EXOC3 (Exocyst complex component 3) in Homo sapiens (entries 1 to 225 of 675)

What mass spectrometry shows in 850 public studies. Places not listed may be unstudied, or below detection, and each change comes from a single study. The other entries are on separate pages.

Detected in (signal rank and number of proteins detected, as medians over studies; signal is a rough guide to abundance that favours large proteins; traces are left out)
- head and neck squamous cell carcinoma tumor | no. 580 of 9200 (1 study)
- interventricular septum | no. 560 of 5400 (1 study)
- synovial membrane | no. 730 of 7000 (1 study)
- SK-N-BE(2) cells (Homo sapiens with Human alphaherpesvirus 3) | no. 770 of 5600 (1 study)
- perirhinal cortex | no. 830 of 4900 (1 study)
- CA1 region of hippocampus | no. 880 of 5300 (1 study)
- pheochromocytoma cells | no. 740 of 3600 (1 study)
- 1321N1 cells | no. 1300 of 11000 (1 study)
- 1BR3-hTERT cells | no. 1100 of 7400 (1 study)
- MCF7 and T47D cells | no. 1200 of 7400 (1 study)
- NCI-H660 cells | no. 1400 of 9500 (1 study)
- Flp-In 293 cells | no. 1300 of 7700 (1 study)
- trophectoderm-like cells | no. 1400 of 8600 (1 study)
- entorhinal cortex | no. 1000 of 4800 (1 study)
- MelJuSo cells | no. 1200 of 6700 (1 study)
- nasal mucosa | no. 970 of 4000 (1 study)
- placenta barrier model | no. 1300 of 7000 (1 study)
- MRC-5 cells (Homo sapiens with Simian adenovirus Y25 with Severe acute respiratory syndrome coronavirus 2) | no. 1200 of 5900 (1 study)
- osteoblasts | no. 1300 of 7100 (1 study)
- OCI-Ly1 cells | no. 1400 of 7900 (1 study)
- mesangial cells | no. 1300 of 6800 (1 study)
- organotypic epidermis | no. 1300 of 6700 (1 study)
- H1975 cells | no. 920 of 3000 (1 study)
- giant cell tumor of bone cells | no. 1500 of 7000 (1 study)
- LS180 cells | no. 1800 of 11000 (1 study)
- kidney tubular epithelial cells | no. 1700 of 9200 (1 study)
- Ishikawa cells | no. 1500 of 6800 (1 study)
- THP-1 cells (Homo sapiens with Semliki Forest virus) | no. 1300 of 4900 (1 study)
- iPSC-derived cortical neurons | no. 1200 of 4600 (1 study)
- medulloblastoma tumor | no. 1600 of 8300 (1 study)
- foreskin fibroblasts | no. 1500 of 7200 (1 study)
- prefrontal cortex | no. 1700 of 8500 (1 study)
- exocrine pancreas parenchyma | no. 1400 of 5900 (1 study)
- iPSC-derived cardioids | no. 1200 of 4600 (1 study)
- HCCLM3 cells | no. 1400 of 5800 (1 study)
- ovarian clear cell carcinoma cells | no. 1400 of 6100 (1 study)
- ABC-1 cells | no. 1100 of 3300 (1 study)
- skin-derived mast cells | no. 1200 of 4100 (1 study)
- HFFF-TERT fibroblasts (Homo sapiens with Human betaherpesvirus 5) | no. 1600 of 7000 (2 studies, 1300 to 1900)
- urothelial tumoroids | no. 1200 of 3800 (1 study)
- iPSC-derived neural cells | no. 1700 of 8300 (1 study)
- MDA-MB-468 cells | no. 1500 of 6200 (4 studies, 1400 to 1600)
- pluripotent stem cell-derived neurons | no. 1200 of 4100 (1 study)
- melanoma | no. 1600 of 7400 (2 studies, 1500 to 1800)
- brain organoids (Homo sapiens with Oropouche virus) | no. 1400 of 5200 (1 study)
- TT cells | no. 1700 of 8100 (1 study)
- osteosarcoma cells | no. 1600 of 7100 (1 study)
- H441 cells | no. 1700 of 7700 (2 studies, 1400 to 2100)
- HFF-1 cells (Homo sapiens with Human betaherpesvirus 5) | no. 1400 of 5100 (1 study)
- cancer-associated fibroblasts | no. 1600 of 6700 (2 studies, 1600 to 1700)
- SNU-C5 cells (Homo sapiens with Escherichia coli) | no. 1900 of 9100 (1 study)
- motor cortex | no. 1100 of 3000 (1 study)
- TEX cells | no. 1600 of 6800 (1 study)
- fibroblasts (Homo sapiens with human cytomegalovirus) | no. 1600 of 6600 (1 study)
- iPSC-derived cardiac cells | no. 1700 of 6800 (1 study)
- lentoid bodies | no. 1900 of 8700 (1 study)
- adipose tissue mast cells | no. 1100 of 3000 (1 study)
- Kasumi-1 cells | no. 1400 of 4500 (3 studies, 1100 to 1700)
- blood platelets | no. 1200 of 3200 (3 studies, 780 to 1500)
- ARPE-19 cells | no. 1700 of 6600 (2 studies, 1600 to 1700)
- HPAC cells | no. 1600 of 6100 (1 study)
- THP-1 macrophages (Homo sapiens with Vaccinia virus) | no. 1800 of 7200 (1 study)
- 2-cell embryo | no. 1600 of 6100 (1 study)
- A-498 cells | no. 1800 of 7400 (1 study)
- premotor cortex | no. 1300 of 3700 (1 study)
- TIG-3 cells | no. 1700 of 6700 (1 study)
- pancreatic neuroendocrine neoplasm | no. 1800 of 7000 (1 study)
- QBI-293 cells | no. 1800 of 7000 (1 study)
- germinal vesicle oocytes | no. 1600 of 6000 (1 study)
- GSC456 glioblastoma stem cells | no. 1800 of 7000 (1 study)
- BxPC-3 cells | no. 1200 of 3400 (2 studies)
- sperm | no. 1500 of 5000 (3 studies, 1300 to 3300)
- T47D cells | no. 1600 of 5600 (5 studies, 1100 to 2200)
- HFFF-TERT fibroblasts | no. 1800 of 6900 (2 studies, 1700 to 1900)
- iPSC-derived neuronal cells | no. 1900 of 7600 (1 study)
- SEM cells | no. 2000 of 8100 (1 study)
- bone marrow stromal stem cells | no. 1300 of 3700 (1 study)
- bone marrow mesenchymal stem cells | no. 1600 of 5500 (2 studies, 1400 to 1800)
- SNU-C5 cells | no. 2000 of 8000 (1 study)
- dermal microvascular endothelial cells | no. 1800 of 6700 (2 studies, 1800 to 1900)
- NCI-H1568 cells | no. 1900 of 7200 (1 study)
- HFFF-TERT fibroblasts (Homo sapiens with Vaccinia virus) | no. 1900 of 6900 (2 studies, 1800 to 1900)
- SK-MEL-28 cells | no. 2300 of 11000 (1 study)
- urothelial cells | no. 1900 of 7500 (1 study)
- temporal cortex | no. 1600 of 4800 (2 studies, 1400 to 1700)
- iPSC-derived astrocytes (Homo sapiens with JC polyomavirus) | no. 1900 of 7600 (1 study)
- valve interstitial cells | no. 2000 of 7600 (1 study)
- hippocampus | no. 1500 of 4200 (3 studies, 970 to 2400)
- BT-549 cells | no. 1900 of 7000 (3 studies, 1500 to 2000)
- urothelial cells (Homo sapiens with BK polyomavirus) | no. 2000 of 7500 (1 study)
- esophagus | no. 1800 of 5900 (2 studies, 1700 to 1800)
- cardiac endothelial cells | no. 2100 of 8400 (1 study)
- blood outgrowth endothelial cells | no. 2100 of 8300 (1 study)
- MDA-MB-231-LM2 cells | no. 1700 of 5600 (1 study)
- induced neurons | no. 1900 of 6700 (4 studies, 1700 to 2300)
- kidney tubulointerstitium | no. 1900 of 6800 (1 study)
- IMR-90 cells | no. 2000 of 7500 (1 study)
- kidney cortex | no. 1800 of 6200 (1 study)
- LGG275 astrocytoma cells | no. 1700 of 5300 (1 study)
- liver metastasis | no. 2000 of 7000 (1 study)
- liver endothelial cells | no. 2200 of 8400 (1 study)
- cervical squamous cell carcinoma cells | no. 1900 of 6300 (1 study)
- SK-N-BE(2) cells | no. 1900 of 6600 (2 studies, 760 to 3100)
- iPSC-derived microglia | no. 1900 of 6500 (3 studies, 1700 to 2700)
- pleura | no. 1800 of 5500 (1 study)
- fibroblasts (Homo sapiens with Murine respirovirus) | no. 2000 of 7300 (1 study)
- aortic endothelial cells | no. 2200 of 8600 (1 study)
- glioblastoma cells | no. 2000 of 6800 (4 studies, 1300 to 2700)
- U-87 MG cells | no. 2000 of 7400 (3 studies, 1700 to 2400)
- synovial fibroblasts | no. 1900 of 6000 (1 study)
- pancreatic tumor | no. 2200 of 8200 (2 studies, 1900 to 2400)
- skin mast cells | no. 1300 of 2900 (1 study)
- A549-hACE2 cells | no. 2000 of 6700 (1 study)
- epidermis | no. 1200 of 2600 (1 study)
- MRC-5 cells | no. 1700 of 4700 (2 studies, 1200 to 2200)
- lung endothelial cells | no. 2200 of 8500 (1 study)
- prostate cancer organoids | no. 2000 of 7100 (1 study)
- tumor pericytes | no. 1800 of 5600 (1 study)
- subcutaneous adipose tissue | no. 1500 of 3900 (3 studies, 1500 to 2400)
- endothelial colony forming cells | no. 2200 of 8300 (1 study)
- cortical organoids | no. 1700 of 4900 (4 studies, 830 to 2100)
- kidney endothelial cells | no. 2300 of 8500 (1 study)
- A549-hACE2 cells (Homo sapiens with Severe acute respiratory syndrome coronavirus 2) | no. 2000 of 6700 (1 study)
- kidney tubules | no. 1800 of 5000 (1 study)
- brain endothelial cells | no. 2300 of 8500 (1 study)
- UM-UC-3 cells | no. 1800 of 5200 (1 study)
- midbrain organoids | no. 2000 of 6300 (1 study)
- skin organoid epidermis | no. 2100 of 7100 (1 study)
- renal proximal tubular epithelial cells (Homo sapiens with BK polyomavirus) | no. 2200 of 7500 (1 study)
- hepatic stellate cells | no. 2000 of 6400 (1 study)
- hippocampal graft (Homo sapiens with Mus musculus) | no. 2200 of 7600 (1 study)
- renal proximal tubular epithelial cells | no. 2200 of 7500 (1 study)
- aortic smooth muscle cells | no. 1800 of 5300 (1 study)
- oral squamous cell carcinoma | no. 1700 of 4600 (1 study)
- mammary xenograft tumor (Homo sapiens with Mus musculus) | no. 2300 of 8100 (1 study)
- pericytes | no. 2100 of 6500 (1 study)
- HL-60 cells | no. 1900 of 5500 (4 studies, 1400 to 2300)
- MEL202 R625G-DEG cells | no. 2300 of 7900 (1 study)
- HFF-1 cells | no. 1900 of 5400 (3 studies, 1300 to 2000)
- SaOS-2 cells | no. 1900 of 5400 (2 studies, 1800 to 2000)
- U251 cells | no. 2100 of 6600 (2 studies, 1400 to 2900)
- ovarian tumor | no. 2200 of 7300 (3 studies, 1700 to 2500)
- white matter | no. 1600 of 3600 (3 studies, 1500 to 2500)
- bone marrow plasma cells | no. 2000 of 5900 (1 study)
- hTERT RPE-1 cells | no. 2300 of 7800 (2 studies, 1400 to 3300)
- platelets | no. 1500 of 3300 (4 studies, 1300 to 2200)
- medulloblastoma | no. 2300 of 7700 (2 studies, 1600 to 3000)
- NCI-H929 cells | no. 2400 of 8500 (1 study)
- SiHa cells (Homo sapiens with Human papillomavirus type 16) | no. 1700 of 3900 (1 study)
- MV4-11 cells | no. 2200 of 6700 (5 studies, 1500 to 3100)
- pancreas | no. 2100 of 6200 (3 studies, 1500 to 2400)
- bronchial epithelial cells (Homo sapiens with Severe acute respiratory syndrome-related coronavirus) | no. 2000 of 5400 (1 study)
- colorectal cancer organoids | no. 2100 of 6300 (2 studies, 1300 to 2900)
- dermal lymphatic endothelial cells | no. 1800 of 4600 (1 study)
- MAST109 cells | no. 2500 of 8700 (1 study)
- HT-1080 cells | no. 2400 of 8200 (3 studies, 2100 to 2400)
- HT-29 cells | no. 2500 of 8300 (4 studies, 1700 to 4000)
- frontal cortex | no. 1700 of 4100 (3 studies, 1600 to 2800)
- skin fibroblasts | no. 1800 of 4300 (8 studies, middle half 1500 to 2600)
- Capan-2 cells | no. 1900 of 4900 (1 study)
- bronchial epithelial cells | no. 2000 of 5500 (1 study)
- ME-1 cells | no. 2100 of 5800 (1 study)
- pancreatic islets | no. 1900 of 4700 (3 studies, 1700 to 2100)
- substantia nigra | no. 2000 of 5200 (1 study)
- WM239A cells | no. 2300 of 7200 (1 study)
- HUVEC | no. 2200 of 6500 (5 studies, 1800 to 3000)
- RC-K8 cells | no. 2400 of 7800 (1 study)
- SH-SY5Y cells | no. 2400 of 7500 (12 studies, middle half 2200 to 2700)
- Panc-1 cells | no. 2200 of 6600 (5 studies, 1600 to 2900)
- A1847 cells | no. 1800 of 4400 (1 study)
- gingival fibroblasts (Homo sapiens with Human alphaherpesvirus 1) | no. 2000 of 5200 (1 study)
- KYSE-270 cells | no. 2500 of 8300 (1 study)
- fibroblasts | no. 2300 of 6800 (5 studies, 1500 to 2800)
- olfactory bulb | no. 1500 of 3000 (2 studies, 840 to 2200)
- HFFF-TERT fibroblasts (Homo sapiens with human cytomegalovirus) | no. 2100 of 5800 (1 study)
- mammary epithelial and breast cancer cell lines | no. 1800 of 4300 (1 study)
- monocyte-derived macrophages | no. 2100 of 5700 (4 studies, 1800 to 2600)
- BJ-5ta cells | no. 2200 of 6400 (1 study)
- glioma stem cells | no. 2600 of 8500 (2 studies, 2300 to 2900)
- HLE-B3 cells | no. 1900 of 4600 (1 study)
- iPSC-derived macrophages | no. 1900 of 4500 (4 studies, 1300 to 3500)
- iPSC-derived retinal pigment epithelium | no. 2400 of 7600 (1 study)
- SNU-423 cells | no. 2300 of 6600 (1 study)
- KGN cells | no. 1800 of 4100 (3 studies, 1300 to 2400)
- cerebral cortex | no. 2100 of 5500 (5 studies, 1400 to 2500)
- PNT1A cells | no. 2000 of 5300 (1 study)
- dentate gyrus | no. 2000 of 4900 (1 study)
- blood neutrophils | no. 1800 of 4000 (5 studies, 1200 to 2200)
- Mono-Mac-6 cells | no. 2200 of 6000 (1 study)
- urothelial tumor cells | no. 1700 of 3700 (1 study)
- NB1 cells | no. 2600 of 8300 (2 studies, 2200 to 3000)
- skin | no. 1900 of 4700 (5 studies, 1800 to 2400)
- skeletal muscle myotubes | no. 1700 of 3600 (1 study)
- PC-3 cells | no. 2300 of 6600 (8 studies, middle half 2100 to 2700)
- astrocytes | no. 2100 of 5600 (1 study)
- Mast97 cells | no. 2700 of 8700 (1 study)
- MD55A3 cells | no. 2500 of 7700 (1 study)
- KCNR cells | no. 2700 of 8700 (1 study)
- cultured breast cell line | no. 2400 of 6900 (1 study)
- colorectal tumor | no. 2600 of 8000 (2 studies, 1500 to 3700)
- COR-L24 cells | no. 2600 of 8500 (1 study)
- GAMG cells | no. 2400 of 7000 (2 studies, 2300 to 2500)
- mesenchymal stem cells | no. 2300 of 6300 (3 studies, 1500 to 2700)
- LS174T cells | no. 2200 of 6000 (1 study)
- dental pulp stem cells | no. 1900 of 4400 (1 study)
- Hep3B2.1-7 cells | no. 2300 of 6600 (1 study)
- lymphoma cell lines | no. 2700 of 9100 (1 study)
- T24 cells | no. 2500 of 7700 (2 studies, 2500 to 2600)
- MM6 cells | no. 2200 of 5900 (1 study)
- coronary artery smooth muscle cells | no. 1700 of 3600 (2 studies, 1700 to 1800)
- HPNE cells | no. 2000 of 4900 (1 study)
- pancreatic stroma | no. 2100 of 5300 (1 study)
- bronchial epithelial cells (Homo sapiens with Severe acute respiratory syndrome coronavirus 2) | no. 2100 of 5400 (1 study)
- K562 cells | no. 2300 of 6200 (19 studies, middle half 2100 to 2700)
- HaCaT cells | no. 2400 of 7100 (4 studies, 2300 to 2600)
- HFF-1 cells (Homo sapiens with Monkeypox virus) | no. 1600 of 3000 (1 study)
- skeletal muscle fibers | no. 1600 of 3200 (1 study)
- Huh7 cells (Homo sapiens with MERS coronavirus) | no. 2400 of 6900 (1 study)
- PSN1 cells | no. 2800 of 8900 (1 study)
- MCF7-TR cells | no. 1600 of 3100 (1 study)
- heart left ventricle | no. 2400 of 6800 (2 studies, 2300 to 2500)
- kidney | no. 2000 of 4500 (3 studies, 1700 to 2500)
- testis | no. 2200 of 5700 (1 study)
- BT-20 cells | no. 2300 of 6000 (2 studies, 2200 to 2300)
- peripheral blood mononuclear cells | no. 2300 of 6100 (4 studies, 1400 to 3000)